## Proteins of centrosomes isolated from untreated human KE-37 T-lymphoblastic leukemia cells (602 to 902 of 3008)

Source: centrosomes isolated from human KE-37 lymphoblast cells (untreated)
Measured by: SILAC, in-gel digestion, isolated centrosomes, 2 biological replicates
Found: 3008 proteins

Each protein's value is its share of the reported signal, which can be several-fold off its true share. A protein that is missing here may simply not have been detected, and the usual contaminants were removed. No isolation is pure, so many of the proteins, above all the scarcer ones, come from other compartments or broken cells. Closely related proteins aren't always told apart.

| rank | gene | protein | abundance (ppm) | annotated in |
| --- | --- | --- | --- | --- |
| 602 | PPP6R1 | Serine/threonine-protein phosphatase 6 regulatory subunit 1 | 160 | cytoplasm |
| 603 | ANXA5 | Annexin A5 | 160 |  |
| 604 | ELOB | Elongin-B | 160 | nucleus |
| 605 | TMEM109 | Voltage-gated monoatomic cation channel TMEM109 | 160 | nucleus and endoplasmic reticulum |
| 606 | MT-CO2 | Cytochrome c oxidase subunit 2 | 160 | mitochondrion |
| 607 | ATP6V1A | V-type proton ATPase catalytic subunit A | 150 | cytoplasm and cytosol |
| 608 | HSPA4 | Heat shock 70 kDa protein 4 | 150 | cytoplasm |
| 609 | PSMA4 | Proteasome subunit alpha type-4 | 150 | cytoplasm and nucleus |
| 610 | EIF4G2 | Eukaryotic translation initiation factor 4 gamma 2 | 150 |  |
| 611 | ANXA6 | Annexin A6 | 150 | cytoplasm and melanosome |
| 612 | CNP | 2',3'-cyclic-nucleotide 3'-phosphodiesterase | 150 | membrane and melanosome |
| 613 | AURKB | Aurora kinase B | 150 | nucleus and chromosome |
| 614 | ANKRD26 | Ankyrin repeat domain-containing protein 26 | 150 |  |
| 615 | RHOA | Transforming protein RhoA | 150 | cell membrane and cytoplasm |
| 616 | SRSF7 | Serine/arginine-rich splicing factor 7 | 150 | nucleus and cytoplasm |
| 617 | ARHGEF2 | Rho guanine nucleotide exchange factor 2 | 150 | cytoplasm and cytoskeleton |
| 618 | RPL29 | Large ribosomal subunit protein eL29 | 150 | cytoplasm |
| 619 | HDAC1 | Histone deacetylase 1 | 150 | nucleus |
| 620 | MCM4 | DNA replication licensing factor MCM4 | 150 | nucleus and chromosome |
| 621 | SLC25A6/SLC25A4 | ADP/ATP translocase 3 | 150 | mitochondrion and membrane |
| 622 | LUC7L | Putative RNA-binding protein Luc7-like 1 | 150 |  |
| 623 | COPB2 | Coatomer subunit beta' | 150 | cytoplasm and cytosol |
| 624 | RANBP1 | Ran-specific GTPase-activating protein | 150 |  |
| 625 | TFAM | Transcription factor A, mitochondrial | 150 | mitochondrion |
| 626 | ARF4 | ADP-ribosylation factor 4 | 150 | Golgi and membrane |
| 627 | CSE1L | Exportin-2 | 150 | cytoplasm and nucleus |
| 628 | ATP5MG | ATP synthase F(0) complex subunit g, mitochondrial | 150 | mitochondrion |
| 629 | KIF20A | Kinesin-like protein KIF20A | 140 | Golgi and cytoplasm |
| 630 | EIF3H | Eukaryotic translation initiation factor 3 subunit H | 140 | cytoplasm |
| 631 | SNX3 | Sorting nexin-3 | 140 | early endosome and cytoplasmic vesicle |
| 632 | VPS4B | Vacuolar protein sorting-associated protein 4B | 140 | late endosome membrane |
| 633 | EIF3I | Eukaryotic translation initiation factor 3 subunit I | 140 | cytoplasm |
| 634 | NDUFS3 | NADH dehydrogenase [ubiquinone] iron-sulfur protein 3, mitochondrial | 140 | mitochondrion |
| 635 | PAFAH1B3 | Platelet-activating factor acetylhydrolase IB subunit alpha1 | 140 | cytoplasm |
| 636 | CNN2 | Calponin-2 | 140 |  |
| 637 | PSMA5 | Proteasome subunit alpha type-5 | 140 | cytoplasm and nucleus |
| 638 | SRP72 | Signal recognition particle subunit SRP72 | 140 | cytoplasm and endoplasmic reticulum |
| 639 | NOP56 | Nucleolar protein 56 | 140 | nucleus and nucleolus |
| 640 | CD38 | ADP-ribosyl cyclase/cyclic ADP-ribose hydrolase 1 | 140 | cell surface and membrane |
| 641 | MCM2 | DNA replication licensing factor MCM2 | 140 | nucleus and chromosome |
| 642 | CCDC14 | Coiled-coil domain-containing protein 14 | 140 | cytoplasm and cytoskeleton |
| 643 | EIF2S3/EIF2S3B | Eukaryotic translation initiation factor 2 subunit 3 | 140 | cytoplasm and cytosol |
| 644 | TRIM4 | E3 ubiquitin-protein ligase TRIM4 | 140 | cytoplasm |
| 645 | PAK2 | Serine/threonine-protein kinase PAK 2 | 140 | cytoplasm and nucleus |
| 646 | CCHCR1 | Coiled-coil alpha-helical rod protein 1 | 140 | cytoplasm and nucleus |
| 647 | CD2 | T-cell surface antigen CD2 | 140 | cell membrane |
| 648 | TUBA4A | Tubulin alpha-4A chain | 140 | cytoplasm and cytoskeleton |
| 649 | LGALS9 | Galectin-9 | 140 | cytoplasm and nucleus |
| 650 | NUP210 | Nuclear pore membrane glycoprotein 210 | 130 | nucleus and nuclear pore complex |
| 651 | ARRB2 | Beta-arrestin-2 | 130 | cytoplasm and nucleus |
| 652 | PSMA7 | Proteasome subunit alpha type-7 | 130 | cytoplasm and nucleus |
| 653 | RANGAP1 | Ran GTPase-activating protein 1 | 130 | cytoplasm and nucleus |
| 654 | DDX6 | Probable ATP-dependent RNA helicase DDX6 | 130 | cytoplasm and p-body |
| 655 | SNRPG/SNRPGP15 | Small nuclear ribonucleoprotein G | 130 | cytoplasm and cytosol |
| 656 | MLF2 | Myeloid leukemia factor 2 | 130 | cytoplasm and nucleus |
| 657 | NRAS/HRAS | GTPase NRas | 130 | cell membrane and Golgi |
| 658 | MYO1B | Unconventional myosin-Ib | 130 |  |
| 659 | SH3BP1/BARGIN | SH3 domain-binding protein 1 | 130 | cell projection and cell junction |
| 660 | RHEB | GTP-binding protein Rheb | 130 | endomembrane system and lysosome |
| 661 | P4HB | Protein disulfide-isomerase | 130 | endoplasmic reticulum and melanosome |
| 662 | CPNE3 | Copine-3 | 130 | nucleus and cytoplasm |
| 663 | NEK1 | Serine/threonine-protein kinase Nek1 | 130 | nucleus and cytoplasm |
| 664 | IDH3B | Isocitrate dehydrogenase [NAD] subunit beta, mitochondrial | 130 | mitochondrion |
| 665 | STRAP | Serine-threonine kinase receptor-associated protein | 130 | cytoplasm and nucleus |
| 666 | UMPS | Uridine 5'-monophosphate synthase | 130 |  |
| 667 | HAUS2 | HAUS augmin-like complex subunit 2 | 130 | cytoplasm and cytoskeleton |
| 668 | PPP1R35 | Protein phosphatase 1 regulatory subunit 35 | 130 | cytoplasm and cytoskeleton |
| 669 | PTPN6 | Tyrosine-protein phosphatase non-receptor type 6 | 130 | cytoplasm and nucleus |
| 670 | CCP110 | Centriolar coiled-coil protein of 110 kDa | 130 | cytoplasm and cytoskeleton |
| 671 | PFKL | ATP-dependent 6-phosphofructokinase, liver type | 130 | cytoplasm |
| 672 | SAP18 | Histone deacetylase complex subunit SAP18 | 130 | nucleus and cytoplasm |
| 673 | DCK | Deoxycytidine kinase | 130 | nucleus |
| 674 | SUMO2 | Small ubiquitin-related modifier 2 | 130 | nucleus and pml body |
| 675 | NUP93 | Nuclear pore complex protein Nup93 | 130 | nucleus and nuclear pore complex |
| 676 | COPB1 | Coatomer subunit beta | 130 | cytoplasm and Golgi |
| 677 | CAPRIN1 | Caprin-1 | 130 | cytoplasm and cytoplasmic ribonucleoprotein granule |
| 678 | OXSR1 | Serine/threonine-protein kinase OSR1 | 120 | cytoplasm |
| 679 | NDUFA4 | Cytochrome c oxidase subunit NDUFA4 | 120 | mitochondrion |
| 680 | PSAT1 | Phosphoserine aminotransferase | 120 |  |
| 681 | EIF3B | Eukaryotic translation initiation factor 3 subunit B | 120 | cytoplasm and stress granule |
| 682 | XPO1 | Exportin-1 | 120 | cytoplasm and nucleus |
| 683 | TKT | Transketolase | 120 |  |
| 684 | KPNA2 | Importin subunit alpha-1 | 120 | cytoplasm and nucleus |
| 685 | AHSA1 | Activator of 90 kDa heat shock protein ATPase homolog 1 | 120 | cytoplasm and cytosol |
| 686 | RCC2 | Protein RCC2 | 120 | nucleus and nucleolus |
| 687 | TNPO1 | Transportin-1 | 120 | cytoplasm and nucleus |
| 688 | OTUB1 | Ubiquitin thioesterase OTUB1 | 120 | cytoplasm |
| 689 | HSPB1 | Heat shock protein beta-1 | 120 | cytoplasm and nucleus |
| 690 | MCM5 | DNA replication licensing factor MCM5 | 120 | nucleus and chromosome |
| 691 | ATXN10 | Ataxin-10 | 120 | cytoplasm and perinuclear region |
| 692 | UCHL5 | Ubiquitin carboxyl-terminal hydrolase isozyme L5 | 120 | cytoplasm and nucleus |
| 693 | QARS1 | Glutamine--tRNA ligase | 120 | cytoplasm and cytosol |
| 694 | MAGOHB | Protein mago nashi homolog 2 | 120 | nucleus |
| 695 | CTPS1 | CTP synthase 1 | 120 | cytoplasm and cytosol |
| 696 | GRHPR | Glyoxylate reductase/hydroxypyruvate reductase | 120 |  |
| 697 | S100A6 | Protein S100-A6 | 120 | nucleus and cytoplasm |
| 698 | SH2D1A | SH2 domain-containing protein 1A | 120 | cytoplasm |
| 699 | LUC7L3 | Luc7-like protein 3 | 120 | nucleus |
| 700 | STIL | SCL-interrupting locus protein | 120 | cytoplasm and cytosol |
| 701 | ARHGAP45 | Rho GTPase-activating protein 45 | 120 | cytoplasm and cell projection |
| 702 | MDH2 | Malate dehydrogenase, mitochondrial | 120 | mitochondrion |
| 703 | ESD | S-formylglutathione hydrolase | 120 | cytoplasm and cytoplasmic vesicle |
| 704 | SLC25A3 | Solute carrier family 25 member 3 | 120 | mitochondrion |
| 705 | CARHSP1 | Calcium-regulated heat-stable protein 1 | 120 | cytoplasm and p-body |
| 706 | DNAJB6 | DnaJ homolog subfamily B member 6 | 110 | cytoplasm and perinuclear region |
| 707 | SAMM50 | Sorting and assembly machinery component 50 homolog | 110 | mitochondrion and cytoplasm |
| 708 | CEP70 | Centrosomal protein of 70 kDa | 110 | cytoplasm and cytoskeleton |
| 709 | HINT1 | Adenosine 5'-monophosphoramidase HINT1 | 110 | cytoplasm and nucleus |
| 710 | HADHA | Trifunctional enzyme subunit alpha, mitochondrial | 110 | mitochondrion |
| 711 | SRSF6 | Serine/arginine-rich splicing factor 6 | 110 | nucleus |
| 712 | WDR90 | WD repeat-containing protein 90 | 110 | cytoplasm and cytoskeleton |
| 713 | CTBP1 | C-terminal-binding protein 1 | 110 | cytoplasm and nucleus |
| 714 | IQGAP3 | Ras GTPase-activating-like protein IQGAP3 | 110 |  |
| 715 | ATP2B4 | Plasma membrane calcium-transporting ATPase 4 | 110 | cell membrane and cell projection |
| 716 | LAP3 | Cytosol aminopeptidase | 110 | cytoplasm |
| 717 | PSMA1 | Proteasome subunit alpha type-1 | 110 | cytoplasm and nucleus |
| 718 | BZW2 | eIF5-mimic protein 1 | 110 | cytoplasm |
| 719 | ATP5PD | ATP synthase peripheral stalk subunit d, mitochondrial | 110 | mitochondrion |
| 720 | IPO5 | Importin-5 | 110 | cytoplasm and nucleus |
| 721 | LBR | Delta(14)-sterol reductase LBR | 110 | nucleus and endoplasmic reticulum |
| 722 | EIF3C/EIF3CL | Eukaryotic translation initiation factor 3 subunit C | 110 | cytoplasm |
| 723 | TOP2A | DNA topoisomerase 2-alpha | 110 | cytoplasm and nucleus |
| 724 | LRRCC1 | Leucine-rich repeat and coiled-coil domain-containing protein 1 | 110 | cytoplasm and cytoskeleton |
| 725 | MYADM | Myeloid-associated differentiation marker | 110 | membrane |
| 726 | ARF5 | ADP-ribosylation factor 5 | 110 | Golgi and cytoplasm |
| 727 | RAP2B | Ras-related protein Rap-2b | 110 | recycling endosome membrane |
| 728 | RHOT2 | Mitochondrial Rho GTPase 2 | 110 | mitochondrion |
| 729 | USP5 | Ubiquitin carboxyl-terminal hydrolase 5 | 110 | cytoplasm and stress granule |
| 730 | PDIA4 | Protein disulfide-isomerase A4 | 110 | endoplasmic reticulum and melanosome |
| 731 | MRPS28 | Small ribosomal subunit protein bS1m | 110 | mitochondrion |
| 732 | ESYT1 | Extended synaptotagmin-1 | 110 | endoplasmic reticulum and cell membrane |
| 733 | MIIP | Migration and invasion-inhibitory protein | 110 |  |
| 734 | PPP1R7 | Protein phosphatase 1 regulatory subunit 7 | 110 | nucleus |
| 735 | SAR1A | Small COPII coat GTPase SAR1A | 110 | endoplasmic reticulum and Golgi |
| 736 | TMPO | Lamina-associated polypeptide 2, isoforms beta/gamma | 110 | nucleus and cytoplasm |
| 737 | ESYT2 | Extended synaptotagmin-2 | 100 | cell membrane and endoplasmic reticulum |
| 738 | KIF5B | Kinesin-1 heavy chain | 100 | cytoplasm and cytoskeleton |
| 739 | CEP19 | Centrosomal protein of 19 kDa | 100 | cytoplasm and cytoskeleton |
| 740 | PDCD4 | Programmed cell death protein 4 | 100 | nucleus and cytoplasm |
| 741 | ABCF1 | ATP-binding cassette sub-family F member 1 | 100 | cytoplasm and nucleus |
| 742 | SNX5 | Sorting nexin-5 | 100 | endosome and early endosome |
| 743 | MAP2K2 | Dual specificity mitogen-activated protein kinase kinase 2 | 100 | cytoplasm and membrane |
| 744 | MAPK1 | Mitogen-activated protein kinase 1 | 100 | cytoplasm and cytoskeleton |
| 745 | IVD | Isovaleryl-CoA dehydrogenase, mitochondrial | 100 | mitochondrion |
| 746 | CEP131 | Centrosomal protein of 131 kDa | 100 | cytoplasm and cytoskeleton |
| 747 | ABHD14B | Putative protein-lysine deacylase ABHD14B | 100 | cytoplasm and nucleus |
| 748 | HSD17B4 | Peroxisomal multifunctional enzyme type 2 | 100 | peroxisome |
| 749 | HSP90AB2P | Putative heat shock protein HSP 90-beta 2 | 100 | cytoplasm |
| 750 | LPXN | Leupaxin | 100 | cytoplasm and cell junction |
| 751 | UBAP2L | Ubiquitin-associated protein 2-like | 99 | nucleus and chromosome |
| 752 | MPHOSPH9 | M-phase phosphoprotein 9 | 99 | cytoplasm and cytoskeleton |
| 753 | PNN | Pinin | 99 | nucleus and cell junction |
| 754 | ANP32B | Acidic leucine-rich nuclear phosphoprotein 32 family member B | 99 | nucleus and cytoplasm |
| 755 | NUDC | Nuclear migration protein nudC | 99 | cytoplasm and cytoskeleton |
| 756 | PPP1CB | Serine/threonine-protein phosphatase PP1-beta catalytic subunit | 98 | cytoplasm and nucleus |
| 757 | RBM28 | RNA-binding protein 28 | 97 | nucleus and nucleolus |
| 758 | HM13 | Signal peptide peptidase | 97 | endoplasmic reticulum and membrane |
| 759 | SDCBP | Syntenin-1 | 96 | cell junction and focal adhesion |
| 760 | ACSF3 | Malonate--CoA ligase ACSF3, mitochondrial | 96 | mitochondrion |
| 761 | TXNL1 | Thioredoxin-like protein 1 | 95 | cytoplasm and nucleus |
| 762 | RAB2A | Ras-related protein Rab-2A | 95 | endoplasmic reticulum and melanosome |
| 763 | STK10 | Serine/threonine-protein kinase 10 | 95 | cell membrane |
| 764 | NCAPG | Condensin complex subunit 3 | 95 | nucleus and cytoplasm |
| 765 | TUBB1 | Tubulin beta-1 chain | 95 | cytoplasm and cytoskeleton |
| 766 | SHCBP1 | SHC SH2 domain-binding protein 1 | 94 | midbody and cytoplasm |
| 767 | EIF4G1 | Eukaryotic translation initiation factor 4 gamma 1 | 94 | cytoplasm and nucleus |
| 768 | NIPSNAP2 | Protein NipSnap homolog 2 | 94 | mitochondrion |
| 769 | CLIC4 | Chloride intracellular channel protein 4 | 94 | cytoplasm and cytoskeleton |
| 770 | TWF2 | Twinfilin-2 | 93 | cytoplasm and cytoskeleton |
| 771 | ZC3HAV1 | Zinc finger CCCH-type antiviral protein 1 | 92 | cytoplasm and nucleus |
| 772 | H2BC21/H2BC3/H2BC17/… | Histone H2B type 2-E | 92 | nucleus and chromosome |
| 773 | VPS4A | Vacuolar protein sorting-associated protein 4A | 92 | late endosome membrane and midbody |
| 774 | RTCB | RNA-splicing ligase RtcB homolog | 92 | nucleus and cytoplasm |
| 775 | RSU1 | Ras suppressor protein 1 | 92 |  |
| 776 | SPCS2 | Signal peptidase complex subunit 2 | 92 | endoplasmic reticulum |
| 777 | SH3GLB1 | Endophilin-B1 | 92 | cytoplasm and Golgi |
| 778 | FAU | Ubiquitin-like FUBI-ribosomal protein eS30 fusion protein | 92 | cytoplasm and nucleus |
| 779 | SNX1 | Sorting nexin-1 | 91 | endosome membrane and Golgi |
| 780 | NME2/NME1 | Nucleoside diphosphate kinase B | 91 | cytoplasm and cell projection |
| 781 | PSME1 | Proteasome activator complex subunit 1 | 91 |  |
| 782 | MAT2A | S-adenosylmethionine synthase isoform type-2 | 90 |  |
| 783 | SET/SETSIP | Protein SET | 90 | cytoplasm and cytosol |
| 784 | DPM1 | Dolichol-phosphate mannosyltransferase subunit 1 | 90 | endoplasmic reticulum |
| 785 | RABL2A | Rab-like protein 2A | 90 |  |
| 786 | BAG2 | BAG family molecular chaperone regulator 2 | 90 |  |
| 787 | FAM161A | Protein FAM161A | 90 | cytoplasm and cytoskeleton |
| 788 | NASP | Nuclear autoantigenic sperm protein | 90 | cytoplasm and nucleus |
| 789 | AURKA | Aurora kinase A | 90 | cytoplasm and cytoskeleton |
| 790 | HK1 | Hexokinase-1 | 89 | mitochondrion and cytoplasm |
| 791 | KIZ | Centrosomal protein kizuna | 89 | cytoplasm and cytoskeleton |
| 792 | CNOT1 | CCR4-NOT transcription complex subunit 1 | 88 | cytoplasm and p-body |
| 793 | ILF2 | Interleukin enhancer-binding factor 2 | 88 | nucleus and nucleolus |
| 794 | PSMD10 | 26S proteasome non-ATPase regulatory subunit 10 | 87 | cytoplasm and nucleus |
| 795 | BUB3 | Mitotic checkpoint protein BUB3 | 87 | nucleus and chromosome |
| 796 | CAPG | Macrophage-capping protein | 86 | nucleus and cytoplasm |
| 797 | PURA | Transcriptional activator protein Pur-alpha | 86 | nucleus |
| 798 | FLNB | Filamin-B | 86 | cytoplasm and cell cortex |
| 799 | RAD50 | DNA repair protein RAD50 | 85 | nucleus and chromosome |
| 800 | ARL1 | ADP-ribosylation factor-like protein 1 | 85 | Golgi and membrane |
| 801 | AKR1C1/AKR1C3/AKR1C2/… | Aldo-keto reductase family 1 member C1 | 85 | cytoplasm and cytosol |
| 802 | EIF1AX/EIF1AY | Eukaryotic translation initiation factor 1A, X-chromosomal | 85 | cytoplasm |
| 803 | TIMM44 | Mitochondrial import inner membrane translocase subunit TIM44 | 85 | mitochondrion |
| 804 | CBX5 | Chromobox protein homolog 5 | 84 | nucleus and chromosome |
| 805 | TTLL12 | Tubulin--tyrosine ligase-like protein 12 | 84 | cytoplasm and midbody |
| 806 | CBFB | Core-binding factor subunit beta | 84 | nucleus |
| 807 | KIF15 | Kinesin-like protein KIF15 | 83 | cytoplasm and cytoskeleton |
| 808 | TPR | Nucleoprotein TPR | 83 | nucleus and nuclear pore complex |
| 809 | FEN1 | Flap endonuclease 1 | 83 | nucleus and nucleolus |
| 810 | COX6C | Cytochrome c oxidase subunit 6C | 83 | mitochondrion |
| 811 | TAF15 | TATA-binding protein-associated factor 2N | 83 | nucleus and cytoplasm |
| 812 | ALOX5AP | Arachidonate 5-lipoxygenase-activating protein | 82 | nucleus and endoplasmic reticulum |
| 813 | PPP6C | Serine/threonine-protein phosphatase 6 catalytic subunit | 82 | mitochondrion and cytoplasm |
| 814 | APMAP | Adipocyte plasma membrane-associated protein | 82 | membrane |
| 815 | MYH14 | Myosin-14 | 82 |  |
| 816 | GSTM1 | Glutathione S-transferase Mu 1 | 82 | cytoplasm |
| 817 | COPS4 | COP9 signalosome complex subunit 4 | 82 | cytoplasm and nucleus |
| 818 | DHX36 | ATP-dependent DNA/RNA helicase DHX36 | 82 | nucleus and cytoplasm |
| 819 | HYLS1 | Centriolar and ciliogenesis-associated protein HYLS1 | 81 | cytoplasm and cell projection |
| 820 | RBM8A | RNA-binding protein 8A | 81 | nucleus and cytoplasm |
| 821 | SRP54 | Signal recognition particle subunit SRP54 | 81 | nucleus and cytoplasm |
| 822 | FKBP4 | Peptidyl-prolyl cis-trans isomerase FKBP4 | 81 | cytoplasm and cytosol |
| 823 | DDX1 | ATP-dependent RNA helicase DDX1 | 81 | nucleus and cytoplasm |
| 824 | ATP5F1D | ATP synthase F(1) complex subunit delta, mitochondrial | 81 | mitochondrion |
| 825 | SRSF2 | Serine/arginine-rich splicing factor 2 | 81 | nucleus and nucleoplasm |
| 826 | PSMD5 | 26S proteasome non-ATPase regulatory subunit 5 | 80 |  |
| 827 | CDK5RAP3 | CDK5 regulatory subunit-associated protein 3 | 80 | endoplasmic reticulum and cytoplasm |
| 828 | FBF1 | Fas-binding factor 1 | 80 | cytoplasm and cytoskeleton |
| 829 | NACA | Nascent polypeptide-associated complex subunit alpha | 80 | cytoplasm and nucleus |
| 830 | RPL36AL | Ribosomal protein eL42-like | 80 | cytoplasm |
| 831 | CHMP1A | Charged multivesicular body protein 1a | 80 | cytoplasm and endosome membrane |
| 832 | SF3A3 | Splicing factor 3A subunit 3 | 80 | nucleus |
| 833 | CDCA8 | Borealin | 80 | nucleus and nucleolus |
| 834 | EIF4A2 | Eukaryotic initiation factor 4A-II | 79 |  |
| 835 | HYOU1 | Hypoxia up-regulated protein 1 | 79 | endoplasmic reticulum |
| 836 | HADHB | Trifunctional enzyme subunit beta, mitochondrial | 79 | mitochondrion and endoplasmic reticulum |
| 837 | ACO2 | Aconitate hydratase, mitochondrial | 79 | mitochondrion |
| 838 | NOP58 | Nucleolar protein 58 | 79 | nucleus and nucleolus |
| 839 | STOML2 | Stomatin-like protein 2, mitochondrial | 78 | cell membrane and mitochondrion |
| 840 | LRRC47 | Leucine-rich repeat-containing protein 47 | 78 |  |
| 841 | ATP2A3 | Sarcoplasmic/endoplasmic reticulum calcium ATPase 3 | 78 | nucleus and endoplasmic reticulum |
| 842 | HNRNPH2 | Heterogeneous nuclear ribonucleoprotein H2 | 78 | nucleus and nucleoplasm |
| 843 | EIF4H | Eukaryotic translation initiation factor 4H | 78 | cytoplasm and perinuclear region |
| 844 | BDH2 | Dehydrogenase/reductase SDR family member 6 | 78 | cytoplasm |
| 845 | GUK1 | Guanylate kinase | 78 | photoreceptor inner segment and cytoplasm |
| 846 | SF3B1 | Splicing factor 3B subunit 1 | 78 | nucleus |
| 847 | RAP1GDS1 | Rap1 GTPase-GDP dissociation stimulator 1 | 78 | cytoplasm and cytosol |
| 848 | DNM1L | Dynamin-1-like protein | 77 | cytoplasm and cytosol |
| 849 | PLK4 | Serine/threonine-protein kinase PLK4 | 77 | cytoplasm and cytoskeleton |
| 850 | SEC31A | Protein transport protein Sec31A | 77 | cytoplasm and cytoplasmic vesicle |
| 851 | INCENP | Inner centromere protein | 77 | nucleus and chromosome |
| 852 | ACO1 | Cytoplasmic aconitate hydratase | 77 | cytoplasm and cytosol |
| 853 | G3BP2 | Ras GTPase-activating protein-binding protein 2 | 77 | cytoplasm and stress granule |
| 854 | PDHB | Pyruvate dehydrogenase E1 component subunit beta, mitochondrial | 77 | mitochondrion |
| 855 | SNU13 | NHP2-like protein 1 | 77 | nucleus and nucleolus |
| 856 | COPG1 | Coatomer subunit gamma-1 | 77 | cytoplasm and Golgi |
| 857 | BCAT1 | Branched-chain-amino-acid aminotransferase, cytosolic | 77 | cytoplasm |
| 858 | HSD17B10 | 3-hydroxyacyl-CoA dehydrogenase type-2 | 77 | mitochondrion |
| 859 | GNA14 | Guanine nucleotide-binding protein subunit alpha-14 | 76 |  |
| 860 | GNAI3 | Guanine nucleotide-binding protein G(i) subunit alpha-3 | 76 | cytoplasm and cell membrane |
| 861 | SKIC3 | Superkiller complex protein 3 | 76 | cytoplasm and nucleus |
| 862 | FARSB | Phenylalanine--tRNA ligase beta subunit | 76 | cytoplasm |
| 863 | FABP5 | Fatty acid-binding protein 5 | 75 | cytoplasm and nucleus |
| 864 | CAPNS1 | Calpain small subunit 1 | 75 | cytoplasm and cell membrane |
| 865 | RBM39 | RNA-binding protein 39 | 75 | nucleus |
| 866 | CAMK2D | Calcium/calmodulin-dependent protein kinase type II subunit delta | 75 | cell membrane and sarcolemma |
| 867 | GPX3 | Glutathione peroxidase 3 | 75 | secreted |
| 868 | ADSL | Adenylosuccinate lyase | 75 |  |
| 869 | GSTK1 | Glutathione S-transferase kappa 1 | 75 | peroxisome |
| 870 | EIF6 | Eukaryotic translation initiation factor 6 | 75 | cytoplasm and nucleus |
| 871 | THOC2 | THO complex subunit 2 | 74 | nucleus and cytoplasm |
| 872 | GSPT1/GSPT2 | Eukaryotic peptide chain release factor GTP-binding subunit ERF3A | 74 |  |
| 873 | NCAPD2 | Condensin complex subunit 1 | 74 | nucleus and cytoplasm |
| 874 | AK3 | GTP:AMP phosphotransferase AK3, mitochondrial | 74 | mitochondrion |
| 875 | S100A8 | Protein S100-A8 | 74 | secreted and cytoplasm |
| 876 | NUDCD2 | NudC domain-containing protein 2 | 74 | chromosome and centromere |
| 877 | SCP2 | Sterol carrier protein 2 | 74 | peroxisome and cytoplasm |
| 878 | PRKCB | Protein kinase C beta type | 74 | cytoplasm and nucleus |
| 879 | PRKAG1 | 5'-AMP-activated protein kinase subunit gamma-1 | 74 |  |
| 880 | ATP6V1E1 | V-type proton ATPase subunit E 1 | 74 | apical cell membrane and cytoplasmic vesicle |
| 881 | SARS1 | Serine--tRNA ligase, cytoplasmic | 73 | cytoplasm and nucleus |
| 882 | ASCC3 | Activating signal cointegrator 1 complex subunit 3 | 73 | nucleus and cytoplasm |
| 883 | DBN1 | Drebrin | 73 | cytoplasm and cell projection |
| 884 | ARCN1 | Coatomer subunit delta | 73 | cytoplasm and Golgi |
| 885 | ARHGAP15 | Rho GTPase-activating protein 15 | 73 | cytoplasm and membrane |
| 886 | DHFR | Dihydrofolate reductase | 73 | mitochondrion and cytoplasm |
| 887 | SSRP1 | FACT complex subunit SSRP1 | 73 | nucleus and nucleolus |
| 888 | PPID | Peptidyl-prolyl cis-trans isomerase D | 72 | cytoplasm and nucleus |
| 889 | ACTBL2 | Beta-actin-like protein 2 | 72 | cytoplasm and cytoskeleton |
| 890 | SNRPA1 | U2 small nuclear ribonucleoprotein A' | 72 | nucleus |
| 891 | CPAP | Centrosomal P4.1-associated protein | 72 | cytoplasm and cytoskeleton |
| 892 | FARSA | Phenylalanine--tRNA ligase alpha subunit | 72 | cytoplasm |
| 893 | PPIL4 | Peptidyl-prolyl cis-trans isomerase-like 4 | 72 | nucleus |
| 894 | UQCRC2 | Cytochrome b-c1 complex subunit 2, mitochondrial | 71 | mitochondrion |
| 895 | ATP5ME | ATP synthase F(0) complex subunit e, mitochondrial | 71 | mitochondrion |
| 896 | SNRPB2 | U2 small nuclear ribonucleoprotein B'' | 71 | nucleus |
| 897 | SRM | Spermidine synthase | 71 |  |
| 898 | BCAP31 | B-cell receptor-associated protein 31 | 71 | endoplasmic reticulum |
| 899 | ADK | Adenosine kinase | 71 | nucleus and cytoplasm |
| 900 | CAPZA2 | F-actin-capping protein subunit alpha-2 | 70 |  |
| 901 | ELP1 | Elongator complex protein 1 | 70 | cytoplasm and nucleus |
| 902 | SCD | Stearoyl-CoA desaturase | 70 | endoplasmic reticulum |